LPP, LIM domain containing preferred translocation partner in lipoma, Canis lupus [E2RSJ3]

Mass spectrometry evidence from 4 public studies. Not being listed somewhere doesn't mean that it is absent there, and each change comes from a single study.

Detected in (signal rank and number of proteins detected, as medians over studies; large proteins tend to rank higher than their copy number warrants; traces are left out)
• endothelial colony-forming cells — no. 560 of 7200 (1 study)
• mammary tumor — no. 830 of 2000 (1 study)

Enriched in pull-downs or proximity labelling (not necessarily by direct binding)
• OSBP-TurboID vs wild-type cells without TurboID, in streptavidin pull-downs from canine MDCK cells stably expressing OSBP-TurboID-HA vs streptavidin pull-downs from wild-type canine MDCK cells without TurboID: quantified only in DMSO (n=3)
• Pals1-APEX2-EGFP with H2O2 (0 min) vs no-peroxide control, in streptavidin pull-downs of APEX2 proximity-labelled proteins from MDCK-II cells: 23-fold (n=3)